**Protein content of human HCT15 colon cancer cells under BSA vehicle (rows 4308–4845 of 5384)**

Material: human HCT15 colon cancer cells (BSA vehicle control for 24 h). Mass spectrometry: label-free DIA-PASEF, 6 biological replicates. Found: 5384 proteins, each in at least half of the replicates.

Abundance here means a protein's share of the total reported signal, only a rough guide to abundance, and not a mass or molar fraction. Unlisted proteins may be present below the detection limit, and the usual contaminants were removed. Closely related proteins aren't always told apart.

gene	share (ppm)
GINS2	17
CLU	17
LRRC8A	17
SUN1	17
KIF21A	17
SKA1	17
MMTAG2	17
CASP2	17
KLHL22	17
R3HCC1	17
GTF2H3	17
CCNL2	17
MCFD2	17
MICAL1	17
EIF4ENIF1	17
ACAP2	17
MYD88	17
MCM3AP	17
EPN1	17
HIRA	17
RPP40	17
TRIM56	17
LATS1	16
LMBR1	16
SGF29	16
PXN	16
EHMT2	16
SLC25A32	16
LIMD1	16
PTCD1	16
TLK2	16
XYLB	16
RBMS2	16
FAM241B	16
CRLF3	16
EHBP1L1	16
DNMBP	16
GOPC	16
B3GAT3	16
GRB7	16
TUT7	16
FHL2	16
TBC1D23	16
ARRB1	16
SPNS1	16
UEVLD	16
ITGA5	16
TMUB1	16
RRM2B	16
SPIN1	16
TAGLN	16
RIPK2	16
ATF7IP	16
DLG3	16
PEX1	16
C3orf38	16
TRIM65	16
POSTN	16
EPM2AIP1	16
EML3	16
FTSJ1	16
UBQLN4	16
UBXN4	16
MED4	16
STK38L	16
HID1	16
TSR3	16
DPH5	16
ZC3H7A	16
NOMO3/NOMO2	16
RBM33	16
UBR3	16
ZNF48	16
HPS6	16
SGTB	16
GATC	16
XRCC3	16
PKP4	16
PRUNE1	16
TDG	16
HDAC3	16
PPP6R2	16
SH3KBP1	16
KIF1C	16
HEATR6	16
REPIN1	16
GGT1	16
LRRC8C	16
UXS1	16
DHRS13	16
COG3	16
USP6NL	16
CEP170B	16
COBLL1	16
FAM118B	16
GNAI1	16
NR2C2AP	16
RSBN1	16
SLC30A1	16
SORBS3	16
SYVN1	16
ZDHHC5	16
NFKBIB	16
C1orf52	16
SUOX	16
CD276	16
MORC4	16
SERPINB8	16
ANK3	16
ETNK1	15
NEMP1	15
ANKRD27	15
IQSEC1	15
OSBPL10	15
OIP5	15
NGDN	15
LLGL1	15
RAB38	15
LRRC41	15
DNTTIP1	15
ARHGAP12	15
DAXX	15
PFKFB4	15
SRXN1	15
INPP5K	15
SNTB1	15
UBAC1	15
ADAM17	15
ATP5PF	15
ARHGAP8	15
RPTOR	15
CHST14	15
POLE2	15
MICU2	15
SPRYD7	15
SLC25A33	15
MTMR9	15
BRD3	15
MST1R	15
RANBP10	15
CALCOCO2	15
BABAM1	15
PAPSS2	15
EDRF1	15
MRGBP	15
MRPL2	15
GALNT1	15
FKBP10	15
TBC1D2	15
DTX3L	15
CDC42EP4	15
UQCC2	15
GTPBP6	15
DCAF5	15
KIF13B	15
MAN2A2	15
MRTFB	15
SUDS3	15
GMIP	15
SELENOH	15
STK4	15
TMEM41A	15
TMEM126B	15
COMMD9	15
RASSF7	15
MPZL1	15
CAMSAP3	15
SDF2L1	15
GPAT4	15
STK17B	15
FBXO30	15
AP1S2	15
LPCAT3	15
AKT2	15
KIF18A	15
FRA10AC1	15
RALBP1	15
SMARCAD1	15
C2orf49	15
MFN1	15
LCMT2	15
DPH2	14
TUT1	14
MTFMT	14
TRAPPC8	14
RPF1	14
PIGO	14
BTBD2	14
TRAPPC2L	14
DNAJC17	14
CLK3	14
KLHL9	14
CHAC2	14
PRKCZ	14
SNX7	14
NUP42	14
RAPH1	14
COQ5	14
PLEKHA1	14
CHML	14
TARBP2	14
RMC1	14
CLSPN	14
REL	14
HOOK2	14
NTHL1	14
COIL	14
CDCA8	14
TRIP4	14
ZNF830	14
PNPLA2	14
PASK	14
VAV2	14
AP5Z1	14
TDRD3	14
SIRT5	14
FAM234A	14
ARVCF	14
TTC39C	14
NT5C3B	14
MRPL49	14
CHSY1	14
SLC12A4	14
SPTBN2	14
TMEM245	14
PDE6D	14
OSBPL3	14
MAZ	14
DDX28	14
RIGI	14
CYP2S1	14
TDRD7	14
THAP11	14
TADA1	14
KGD4	14
ERF	14
OSGEPL1	14
ULBP3	14
NUMB	14
SH2D3A	14
CCDC59	14
CSNK1G3	14
PRPF18	14
GSTZ1	14
TMBIM1	14
ITPR2	14
PTPMT1	14
PRKAB1	14
PHC2	14
NHSL1	14
LIN54	14
PDZD8	14
DIS3L	14
PI4KB	14
CSRP2	14
SLC30A9	14
CASP6	14
MFF	14
CRYBG3	14
LRBA	14
ICAM2	14
POLR3G	13
LPIN1	13
RAP2B	13
SAP130	13
MSI1	13
MAN1B1	13
REEP3	13
PLXNA1	13
SLC25A40	13
LRRC42	13
CENPV	13
TSC2	13
RAB8B	13
CLYBL	13
NISCH	13
ERICH5	13
ADAM15	13
NCOR1	13
NADSYN1	13
CWC25	13
ZC3H4	13
SRGAP1	13
FYCO1	13
SPG7	13
CENPF	13
ACYP1	13
C1GALT1C1	13
PAXIP1	13
TRIM32	13
ZNF787	13
ARFGAP3	13
SNAP23	13
BABAM2	13
TRPM4	13
MTMR14	13
HELZ	13
ZMYM2	13
SULT2B1	13
TDP1	13
SCML2	13
CETN3	13
SFXN2	13
RHOF	13
RMND5A	13
ZNF217	13
TSC22D4	13
FAM111B	13
GUSB	13
GXYLT1	13
CDCA7L	13
ABAT	13
CUEDC2	13
CTU1	13
LENG8	13
RAD51	13
RIMOC1	13
ARHGAP29	13
VPS39	13
MCRS1	13
MAN1A1	13
UBE2J2	13
SLC67A1	13
UNC119	13
OSBPL2	13
GCC1	13
BRK1	13
LGALSL	13
EPHB4	13
TRAPPC11	13
PARP9	13
BLM	13
CDYL	13
USP25	13
GALC	13
SIGIRR	13
FNBP1L	13
DCP1B	13
DNA2	13
ZNF768	13
KAT7	13
DGAT1	13
PARP2	13
Q6ZSR9	13
ACTR8	13
RABGAP1L	13
NHEJ1	13
DPY30	12
BICD2	12
PINX1	12
PPIL3	12
RAI14	12
POLR3D	12
TMEM68	12
PHIP	12
NSUN4	12
ZMYND8	12
YIF1B	12
SLC39A10	12
ATRIP	12
TOR2A	12
PRXL2B	12
ATP6V0A2	12
NEIL2	12
PRKCD	12
C6orf132	12
NKIRAS1	12
AFTPH	12
ITSN2	12
TSEN15	12
PAK6	12
UQCC3	12
RSBN1L	12
FRMD8	12
SORBS1	12
BCL9L	12
NPRL3	12
HARS2	12
PDE4DIP	12
ZYG11B	12
AKAP9	12
GEN1	12
SLC1A3	12
SLC29A2	12
UACA	12
TERF2	12
RUSC1	12
PAFAH2	12
ZMYM1	12
GAL3ST2	12
TRADD	12
WASHC3	12
CMTR2	12
FRAS1	12
COPRS	12
GRPEL2	12
GMEB2	12
MIS18A	12
MBD2	12
NEK4	12
YEATS4	12
USP36	12
ATG2A	12
SIAE	12
ZNF148	12
MIDEAS	12
METTL15	12
CREBBP	12
MICAL3	12
GPAT3	12
CETN2	12
BCL2L12	12
LIG4	12
SYNRG	12
SDE2	12
FHIP2A	12
BPTF	12
MTX3	12
IMPA2	12
RNF170	12
SLU7	12
ACTR6	12
GDE1	12
TGS1	12
TOPBP1	12
PLEKHA2	12
CDK13	12
SERPINF1	12
ARRB2	12
RING1	12
LRWD1	12
RAPGEF6	12
GTPBP3	12
RAVER2	12
SELENON	12
TRIM4	12
SCAF1	12
VIPAS39	12
EEF1AKMT2	12
REXO4	12
NDRG1	11
PTPRF	11
EXOC6B	11
HSPA12A	11
PTPN12	11
KNOP1	11
FLYWCH2	11
ELP5	11
IRAK1	11
TYW1	11
SKA3	11
CIT	11
KIF20A	11
CDC25C	11
ELMO2	11
STK35	11
GPRC5A	11
TMEM263	11
MICAL2	11
MGMT	11
OARD1	11
FHL3	11
DSC2	11
METTL2B	11
RAB5IF	11
NAAA	11
MANBA	11
MECR	11
TAOK2	11
MLF2	11
NHSL3	11
EPB41L1	11
POLB	11
NAGLU	11
IQGAP3	11
ZNF609	11
CRELD1	11
KIAA0319L	11
ZNF143	11
TIMMDC1	11
NDUFA7	11
DDB2	11
CBX8	11
FAM241A	11
KDM1B	11
MEX3D	11
LCN2	11
CAMSAP2	11
AKAP12	11
E2F4	11
PPP3R1	11
STBD1	11
PRR14L	11
EAPP	11
SYNJ2	11
SACS	11
TSC22D1	11
SCRN2	11
GUK1	11
C9orf78	11
SERPINB5	11
GPR180	11
STK10	11
GPATCH11	11
HMGN5	11
COMMD10	11
EFCAB14	11
GCSH	11
PAPOLG	11
SKIC3	11
HAUS1	11
AP1S3	11
RAD17	11
TAF5L	11
RNF220	11
GRIPAP1	11
TBC1D13	11
PMS1	11
LETMD1	11
UBAP1	11
TCF25	11
DGCR8	10
RASA1	10
SARS2	10
C7orf25	10
ACOX3	10
RBM23	10
KANK1	10
INCENP	10
DOCK6	10
CBX2	10
LRR1	10
MRPS12	10
ACSF3	10
PLEKHF2	10
AMZ2	10
ALAS1	10
DDAH2	10